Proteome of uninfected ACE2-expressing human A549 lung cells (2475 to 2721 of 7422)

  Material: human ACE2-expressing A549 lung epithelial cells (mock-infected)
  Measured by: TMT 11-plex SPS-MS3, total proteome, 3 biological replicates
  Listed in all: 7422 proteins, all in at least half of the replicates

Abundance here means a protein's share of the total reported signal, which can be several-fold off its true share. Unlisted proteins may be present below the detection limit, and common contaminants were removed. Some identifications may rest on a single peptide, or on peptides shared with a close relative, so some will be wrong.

2475. CETN2 – Centrin-2 [P41208] [0.012%]
2476. NOL8 – Nucleolar protein 8 [Q76FK4] [0.012%]
2477. EIPR1 – EARP and GARP complex-interacting protein 1 [Q53HC9] [0.012%]
2478. USP24 – Ubiquitin carboxyl-terminal hydrolase 24 [Q9UPU5] [0.012%]
2479. PSMB10 – Proteasome subunit beta type-10 [P40306] [0.012%]
2480. MAP1A – Microtubule-associated protein 1A [P78559] [0.012%]
2481. DIAPH2 – Protein diaphanous homolog 2 [O60879] [0.012%]
2482. LYAR – Cell growth-regulating nucleolar protein [Q9NX58] [0.012%]
2483. DHRS3 – Short-chain dehydrogenase/reductase 3 [O75911] [0.012%]
2484. ELP3 – Elongator complex protein 3 [Q9H9T3] [0.012%]
2485. YME1L1 – ATP-dependent zinc metalloprotease YME1L1 [Q96TA2] [0.012%]
2486. CSRP2 – Cysteine and glycine-rich protein 2 [Q16527] [0.012%]
2487. ITPR2 – Inositol 1,4,5-trisphosphate-gated calcium channel ITPR2 [Q14571] [0.012%]
2488. PEX19 – Peroxisomal biogenesis factor 19 [P40855] [0.012%]
2489. SRPRA – Signal recognition particle receptor subunit alpha [P08240] [0.012%]
2490. UBQLN1 – Ubiquilin-1 [Q9UMX0] [0.012%]
2491. SCPEP1 – Retinoid-inducible serine carboxypeptidase [Q9HB40] [0.012%]
2492. AVL9 – Late secretory pathway protein AVL9 homolog [Q8NBF6] [0.012%]
2493. CUX1 – Homeobox protein cut-like 1 [P39880] [0.012%]
2494. ARL8A – ADP-ribosylation factor-like protein 8A [Q96BM9] [0.012%]
2495. C11orf54 – Ester hydrolase C11orf54 [Q9H0W9] [0.012%]
2496. NOSIP – Nitric oxide synthase-interacting protein [Q9Y314] [0.012%]
2497. TTC19 – Tetratricopeptide repeat protein 19, mitochondrial [Q6DKK2] [0.012%]
2498. ARIH1 – E3 ubiquitin-protein ligase ARIH1 [Q9Y4X5] [0.012%]
2499. CUL5 – Cullin-5 [Q93034] [0.012%]
2500. CNPY3 – Protein canopy homolog 3 [Q9BT09] [0.012%]
2501. DDX3Y – ATP-dependent RNA helicase DDX3Y [O15523] [0.012%]
2502. HGH1 – Protein HGH1 homolog [Q9BTY7] [0.012%]
2503. CAVIN3 – Caveolae-associated protein 3 [Q969G5] [0.012%]
2504. RIN2 – Ras and Rab interactor 2 [Q8WYP3] [0.012%]
2505. TAGLN – Transgelin [Q01995] [0.012%]
2506. SRA1 – Steroid receptor RNA activator 1 [Q9HD15] [0.012%]
2507. EMC2 – ER membrane protein complex subunit 2 [Q15006] [0.012%]
2508. PSMD14 – 26S proteasome non-ATPase regulatory subunit 14 [O00487] [0.012%]
2509. PRKAG1 – 5'-AMP-activated protein kinase subunit gamma-1 [P54619] [0.012%]
2510. UTP6 – U3 small nucleolar RNA-associated protein 6 homolog [Q9NYH9] [0.012%]
2511. COLGALT1 – Procollagen galactosyltransferase 1 [Q8NBJ5] [0.012%]
2512. HDHD5 – Haloacid dehalogenase-like hydrolase domain-containing 5 [Q9BXW7] [0.012%]
2513. ME3 – NADP-dependent malic enzyme, mitochondrial [Q16798] [0.012%]
2514. RNF114 – E3 ubiquitin-protein ligase RNF114 [Q9Y508] [0.012%]
2515. ZNF622 – Cytoplasmic 60S subunit biogenesis factor ZNF622 [Q969S3] [0.011%]
2516. MARK2 – Serine/threonine-protein kinase MARK2 [Q7KZI7] [0.011%]
2517. TPD52L1 – Tumor protein D53 [Q16890] [0.011%]
2518. ACACB – Acetyl-CoA carboxylase 2 [O00763] [0.011%]
2519. TIMM9 – Mitochondrial import inner membrane translocase subunit Tim9 [Q9Y5J7] [0.011%]
2520. PIGT – GPI-anchor transamidase component PIGT [Q969N2] [0.011%]
2521. THOC1 – THO complex subunit 1 [Q96FV9] [0.011%]
2522. PODXL – Podocalyxin [O00592] [0.011%]
2523. MCTS1 – Malignant T-cell-amplified sequence 1 [Q9ULC4] [0.011%]
2524. RPL7L1 – Ribosomal protein uL30-like [Q6DKI1] [0.011%]
2525. PTGFRN – Prostaglandin F2 receptor negative regulator [Q9P2B2] [0.011%]
2526. SKIC2 – Superkiller complex protein 2 [Q15477] [0.011%]
2527. SAR1A – Small COPII coat GTPase SAR1A [Q9NR31] [0.011%]
2528. GOLGA1 – Golgin subfamily A member 1 [Q92805] [0.011%]
2529. LEMD3 – Inner nuclear membrane protein Man1 [Q9Y2U8] [0.011%]
2530. UBE2L3 – Ubiquitin-conjugating enzyme E2 L3 [P68036] [0.011%]
2531. SLC4A2 – Anion exchange protein 2 [P04920] [0.011%]
2532. LSM6 – U6 snRNA-associated Sm-like protein LSm6 [P62312] [0.011%]
2533. SMAP1 – Stromal membrane-associated protein 1 [Q8IYB5] [0.011%]
2534. EXOSC9 – Exosome complex component RRP45 [Q06265] [0.011%]
2535. ATP6V1F – V-type proton ATPase subunit F [Q16864] [0.011%]
2536. FAR1 – Fatty acyl-CoA reductase 1 [Q8WVX9] [0.011%]
2537. MRPL13 – Large ribosomal subunit protein uL13m [Q9BYD1] [0.011%]
2538. ARHGEF12 – Rho guanine nucleotide exchange factor 12 [Q9NZN5] [0.011%]
2539. RAB27B – Ras-related protein Rab-27B [O00194] [0.011%]
2540. RRM2 – Ribonucleoside-diphosphate reductase subunit M2 [P31350] [0.011%]
2541. CIP2A – Protein CIP2A [Q8TCG1] [0.011%]
2542. AIDA – Axin interactor, dorsalization-associated protein [Q96BJ3] [0.011%]
2543. Mgu – Uroporphyrinogen-III synthase [P10746] [0.011%]
2544. BICC1 – Protein bicaudal C homolog 1 [Q9H694] [0.011%]
2545. MOB1B – MOB kinase activator 1B [Q7L9L4] [0.011%]
2546. CEP97 – Centrosomal protein of 97 kDa [Q8IW35] [0.011%]
2547. CHTOP – Chromatin target of PRMT1 protein [Q9Y3Y2] [0.011%]
2548. SORBS3 – Vinexin [O60504] [0.011%]
2549. MICU2 – Calcium uptake protein 2, mitochondrial [Q8IYU8] [0.011%]
2550. MRPL23 – Large ribosomal subunit protein uL23m [Q16540] [0.011%]
2551. SRXN1 – Sulfiredoxin-1 [Q9BYN0] [0.011%]
2552. STAT5A – Signal transducer and activator of transcription 5A [P42229] [0.011%]
2553. SEC24D – Protein transport protein Sec24D [O94855] [0.011%]
2554. KIF4B – Chromosome-associated kinesin KIF4B [Q2VIQ3] [0.011%]
2555. RDH11 – Retinol dehydrogenase 11 [Q8TC12] [0.011%]
2556. GPRC5A – Retinoic acid-induced protein 3 [Q8NFJ5] [0.011%]
2557. MFGE8 – Lactadherin [Q08431] [0.011%]
2558. THSD7A – Thrombospondin type-1 domain-containing protein 7A [Q9UPZ6] [0.011%]
2559. SNAP29 – Synaptosomal-associated protein 29 [O95721] [0.011%]
2560. SAP18 – Histone deacetylase complex subunit SAP18 [O00422] [0.011%]
2561. NCOA5 – Nuclear receptor coactivator 5 [Q9HCD5] [0.011%]
2562. YIPF5 – Protein YIPF5 [Q969M3] [0.011%]
2563. CDC42EP4 – Cdc42 effector protein 4 [Q9H3Q1] [0.011%]
2564. MYLK – Myosin light chain kinase, smooth muscle [Q15746] [0.011%]
2565. SUMO3 – Small ubiquitin-related modifier 3 [P55854] [0.011%]
2566. CASK – Peripheral plasma membrane protein CASK [O14936] [0.011%]
2567. CCDC22 – Coiled-coil domain-containing protein 22 [O60826] [0.011%]
2568. APPL2 – DCC-interacting protein 13-beta [Q8NEU8] [0.011%]
2569. MOGS – Mannosyl-oligosaccharide glucosidase [Q13724] [0.011%]
2570. SERF2 – Small EDRK-rich factor 2 [P84101] [0.011%]
2571. FANCG – Fanconi anemia group G protein [O15287] [0.011%]
2572. IKBKG – NF-kappa-B essential modulator [Q9Y6K9] [0.011%]
2573. ASB9 – Ankyrin repeat and SOCS box protein 9 [Q96DX5] [0.011%]
2574. CPSF3 – Cleavage and polyadenylation specificity factor subunit 3 [Q9UKF6] [0.011%]
2575. ZMYND8 – MYND-type zinc finger-containing chromatin reader ZMYND8 [Q9ULU4] [0.011%]
2576. STX7 – Syntaxin-7 [O15400] [0.011%]
2577. ALDH1A3 – Retinaldehyde dehydrogenase 3 [P47895] [0.011%]
2578. EML2 – Echinoderm microtubule-associated protein-like 2 [O95834] [0.011%]
2579. MED29 – Mediator of RNA polymerase II transcription subunit 29 [Q9NX70] [0.011%]
2580. GPX1 – Glutathione peroxidase 1 [P07203] [0.011%]
2581. NEDD4 – E3 ubiquitin-protein ligase NEDD4 [P46934] [0.011%]
2582. PROCR – Endothelial protein C receptor [Q9UNN8] [0.011%]
2583. SCAMP1 – Secretory carrier-associated membrane protein 1 [O15126] [0.011%]
2584. ADISSP – Adipose-secreted signaling protein [Q9GZN8] [0.011%]
2585. MRPS30 – Large ribosomal subunit protein mL65 [Q9NP92] [0.011%]
2586. DUS2 – tRNA-dihydrouridine(20) synthase [NAD(P)+]-like [Q9NX74] [0.011%]
2587. LPCAT1 – Lysophosphatidylcholine acyltransferase 1 [Q8NF37] [0.011%]
2588. LYN – Tyrosine-protein kinase Lyn [P07948] [0.011%]
2589. TMED4 – Transmembrane emp24 domain-containing protein 4 [Q7Z7H5] [0.011%]
2590. NUBP2 – Cytosolic Fe-S cluster assembly factor NUBP2 [Q9Y5Y2] [0.011%]
2591. NEDD1 – Protein NEDD1 [Q8NHV4] [0.011%]
2592. DLG5 – Disks large homolog 5 [Q8TDM6] [0.011%]
2593. OSTF1 – Osteoclast-stimulating factor 1 [Q92882] [0.011%]
2594. SEC11A – Signal peptidase complex catalytic subunit SEC11A [P67812] [0.011%]
2595. NDUFC2 – NADH dehydrogenase [ubiquinone] 1 subunit C2 [O95298] [0.011%]
2596. PYCR1 – Pyrroline-5-carboxylate reductase 1, mitochondrial [P32322] [0.011%]
2597. COPS6 – COP9 signalosome complex subunit 6 [Q7L5N1] [0.011%]
2598. RER1 – Protein RER1 [O15258] [0.011%]
2599. BCKDHA – 2-oxoisovalerate dehydrogenase subunit alpha, mitochondrial [P12694] [0.011%]
2600. CTSA – Lysosomal protective protein [P10619] [0.011%]
2601. AFAP1 – Actin filament-associated protein 1 [Q8N556] [0.011%]
2602. PKN2 – Serine/threonine-protein kinase N2 [Q16513] [0.011%]
2603. TRAPPC3 – Trafficking protein particle complex subunit 3 [O43617] [0.011%]
2604. MFF – Mitochondrial fission factor [Q9GZY8] [0.011%]
2605. HLTF – Helicase-like transcription factor [Q14527] [0.011%]
2606. DAP – Death-associated protein 1 [P51397] [0.011%]
2607. TRAM1 – Translocating chain-associated membrane protein 1 [Q15629] [0.011%]
2608. ADGRE5 – Adhesion G protein-coupled receptor E5 [P48960] [0.011%]
2609. RIDA – 2-iminobutanoate/2-iminopropanoate deaminase [P52758] [0.011%]
2610. CENPV – Centromere protein V [Q7Z7K6] [0.011%]
2611. NHSL3 – NHS-like protein 3 [Q9P206] [0.011%]
2612. MGLL – Monoglyceride lipase [Q99685] [0.011%]
2613. CSTF3 – Cleavage stimulation factor subunit 3 [Q12996] [0.011%]
2614. EIF2D – Eukaryotic translation initiation factor 2D [P41214] [0.011%]
2615. MTHFS – 5-formyltetrahydrofolate cyclo-ligase [P49914] [0.011%]
2616. FKBP5 – Peptidyl-prolyl cis-trans isomerase FKBP5 [Q13451] [0.011%]
2617. WDR55 – WD repeat-containing protein 55 [Q9H6Y2] [0.011%]
2618. GEMIN4 – Gem-associated protein 4 [P57678] [0.011%]
2619. QRICH1 – Transcriptional regulator QRICH1 [Q2TAL8] [0.011%]
2620. CYP2S1 – Cytochrome P450 2S1 [Q96SQ9] [0.011%]
2621. DCAF7 – DDB1- and CUL4-associated factor 7 [P61962] [0.011%]
2622. ERBIN – Erbin [Q96RT1] [0.011%]
2623. AAR2 – Protein AAR2 homolog [Q9Y312] [0.011%]
2624. BROX – BRO1 domain-containing protein BROX [Q5VW32] [0.011%]
2625. PTRHD1 – Putative peptidyl-tRNA hydrolase PTRHD1 [Q6GMV3] [0.011%]
2626. MEAK7 – MTOR-associated protein MEAK7 [Q6P9B6] [0.011%]
2627. DYSF – Dysferlin [O75923] [0.011%]
2628. TMEM106B – Transmembrane protein 106B [Q9NUM4] [0.011%]
2629. ASPSCR1 – Tether containing UBX domain for GLUT4 [Q9BZE9] [0.011%]
2630. MVK – Mevalonate kinase [Q03426] [0.011%]
2631. NBEA – Neurobeachin [Q8NFP9] [0.011%]
2632. ALKBH5 – RNA demethylase ALKBH5 [Q6P6C2] [0.011%]
2633. HDGFL3 – Hepatoma-derived growth factor-related protein 3 [Q9Y3E1] [0.011%]
2634. PTGES – Prostaglandin E synthase [O14684] [0.011%]
2635. EXOSC8 – Exosome complex component RRP43 [Q96B26] [0.011%]
2636. FNBP1L – Formin-binding protein 1-like [Q5T0N5] [0.011%]
2637. CDC23 – Cell division cycle protein 23 homolog [Q9UJX2] [0.011%]
2638. NCBP2 – Nuclear cap-binding protein subunit 2 [P52298] [0.011%]
2639. VIPAS39 – Spermatogenesis-defective protein 39 homolog [Q9H9C1] [0.011%]
2640. GMPPA – Mannose-1-phosphate guanylyltransferase regulatory subunit alpha [Q96IJ6] [0.011%]
2641. SCLY – Selenocysteine lyase [Q96I15] [0.011%]
2642. BRAP – BRCA1-associated protein [Q7Z569] [0.011%]
2643. EIF1 – Eukaryotic translation initiation factor 1 [P41567] [0.011%]
2644. RNF14 – E3 ubiquitin-protein ligase RNF14 [Q9UBS8] [0.011%]
2645. UBR5 – E3 ubiquitin-protein ligase UBR5 [O95071] [0.011%]
2646. RHOG – Rho-related GTP-binding protein RhoG [P84095] [0.011%]
2647. PLOD1 – Procollagen-lysine,2-oxoglutarate 5-dioxygenase 1 [Q02809] [0.011%]
2648. VPS26B – Vacuolar protein sorting-associated protein 26B [Q4G0F5] [0.011%]
2649. TTC27 – Tetratricopeptide repeat protein 27 [Q6P3X3] [0.011%]
2650. PNPLA6 – Patatin-like phospholipase domain-containing protein 6 [Q8IY17] [0.011%]
2651. FBLIM1 – Filamin-binding LIM protein 1 [Q8WUP2] [0.011%]
2652. LSM4 – U6 snRNA-associated Sm-like protein LSm4 [Q9Y4Z0] [0.011%]
2653. COA6 – Cytochrome c oxidase assembly factor 6 homolog [Q5JTJ3] [0.011%]
2654. GNB2 – Guanine nucleotide-binding protein G(I)/G(S)/G(T) subunit beta-2 [P62879] [0.011%]
2655. RBM27 – RNA-binding protein 27 [Q9P2N5] [0.011%]
2656. TMED9 – Transmembrane emp24 domain-containing protein 9 [Q9BVK6] [0.011%]
2657. NCSTN – Nicastrin [Q92542] [0.011%]
2658. GGPS1 – Geranylgeranyl pyrophosphate synthase [O95749] [0.011%]
2659. LLGL1 – Lethal(2) giant larvae protein homolog 1 [Q15334] [0.011%]
2660. STAU2 – Double-stranded RNA-binding protein Staufen homolog 2 [Q9NUL3] [0.011%]
2661. PNKP – Bifunctional polynucleotide phosphatase/kinase [Q96T60] [0.011%]
2662. AKAP8L – A-kinase anchor protein 8-like [Q9ULX6] [0.011%]
2663. PSMF1 – Proteasome inhibitor PI31 subunit [Q92530] [0.011%]
2664. POGZ – Pogo transposable element with ZNF domain [Q7Z3K3] [0.011%]
2665. REXO4 – RNA exonuclease 4 [Q9GZR2] [0.011%]
2666. ODR4 – Protein odr-4 homolog [Q5SWX8] [0.011%]
2667. SDSL – Serine dehydratase-like [Q96GA7] [0.011%]
2668. NUDCD3 – NudC domain-containing protein 3 [Q8IVD9] [0.011%]
2669. AKAP17A – A-kinase anchor protein 17A [Q02040] [0.011%]
2670. TPMT – Thiopurine S-methyltransferase [P51580] [0.011%]
2671. MB – Myoglobin [P02144] [0.011%]
2672. ZNF207 – BUB3-interacting and GLEBS motif-containing protein ZNF207 [O43670] [0.011%]
2673. AMPD2 – AMP deaminase 2 [Q01433] [0.011%]
2674. CASP8 – Caspase-8 [Q14790] [0.011%]
2675. GALE – UDP-glucose 4-epimerase [Q14376] [0.011%]
2676. IRGQ – Immunity-related GTPase family Q protein [Q8WZA9] [0.011%]
2677. CKS2 – Cyclin-dependent kinases regulatory subunit 2 [P33552] [0.011%]
2678. GRAMD1A – Protein Aster-A [Q96CP6] [0.011%]
2679. TXN2 – Thioredoxin, mitochondrial [Q99757] [0.011%]
2680. CD47 – Leukocyte surface antigen CD47 [Q08722] [0.011%]
2681. RDH14 – Retinol dehydrogenase 14 [Q9HBH5] [0.011%]
2682. IRF2BPL – Probable E3 ubiquitin-protein ligase IRF2BPL [Q9H1B7] [0.011%]
2683. NFU1 – NFU1 iron-sulfur cluster scaffold homolog, mitochondrial [Q9UMS0] [0.011%]
2684. MVD – Diphosphomevalonate decarboxylase [P53602] [0.011%]
2685. UBE4B – Ubiquitin conjugation factor E4 B [O95155] [0.011%]
2686. GYG1 – Glycogenin-1 [P46976] [0.011%]
2687. SUGP1 – SURP and G-patch domain-containing protein 1 [Q8IWZ8] [0.011%]
2688. PHAX – Phosphorylated adapter RNA export protein [Q9H814] [0.011%]
2689. CALCOCO2 – Calcium-binding and coiled-coil domain-containing protein 2 [Q13137] [0.011%]
2690. PML – Protein PML [P29590] [0.011%]
2691. CDK6 – Cyclin-dependent kinase 6 [Q00534] [0.011%]
2692. UFC1 – Ubiquitin-fold modifier-conjugating enzyme 1 [Q9Y3C8] [0.011%]
2693. LRRC40 – Leucine-rich repeat-containing protein 40 [Q9H9A6] [0.011%]
2694. MAVS – Mitochondrial antiviral-signaling protein [Q7Z434] [0.011%]
2695. CCDC9 – Coiled-coil domain-containing protein 9 [Q9Y3X0] [0.01%]
2696. ANTXR1 – Anthrax toxin receptor 1 [Q9H6X2] [0.01%]
2697. NOL6 – Nucleolar protein 6 [Q9H6R4] [0.01%]
2698. PDIA5 – Protein disulfide-isomerase A5 [Q14554] [0.01%]
2699. GNS – N-acetylglucosamine-6-sulfatase [P15586] [0.01%]
2700. TOM1L1 – TOM1-like protein 1 [O75674] [0.01%]
2701. CDK5 – Cyclin-dependent kinase 5 [Q00535] [0.01%]
2702. DDX39A – ATP-dependent RNA helicase DDX39A [O00148] [0.01%]
2703. UPF2 – Regulator of nonsense transcripts 2 [Q9HAU5] [0.01%]
2704. GIT2 – ARF GTPase-activating protein GIT2 [Q14161] [0.01%]
2705. HBS1L – HBS1-like protein [Q9Y450] [0.01%]
2706. UBA5 – Ubiquitin-like modifier-activating enzyme 5 [Q9GZZ9] [0.01%]
2707. TBC1D5 – TBC1 domain family member 5 [Q92609] [0.01%]
2708. EHMT1 – Histone-lysine N-methyltransferase EHMT1 [Q9H9B1] [0.01%]
2709. DTX3L – E3 ubiquitin-protein ligase DTX3L [Q8TDB6] [0.01%]
2710. YARS2 – Tyrosine--tRNA ligase, mitochondrial [Q9Y2Z4] [0.01%]
2711. GALK2 – N-acetylgalactosamine kinase [Q01415] [0.01%]
2712. NLE1 – Notchless protein homolog 1 [Q9NVX2] [0.01%]
2713. SEC24B – Protein transport protein Sec24B [O95487] [0.01%]
2714. SNX17 – Sorting nexin-17 [Q15036] [0.01%]
2715. LMAN1 – Protein ERGIC-53 [P49257] [0.01%]
2716. CTSC – Dipeptidyl peptidase 1 [P53634] [0.01%]
2717. NOB1 – RNA-binding protein NOB1 [Q9ULX3] [0.01%]
2718. SRSF2 – Serine/arginine-rich splicing factor 2 [Q01130] [0.01%]
2719. FBXO22 – F-box only protein 22 [Q8NEZ5] [0.01%]
2720. GLRX5 – Glutaredoxin-related protein 5, mitochondrial [Q86SX6] [0.01%]
2721. LNPK – Endoplasmic reticulum junction formation protein lunapark [Q9C0E8] [0.01%]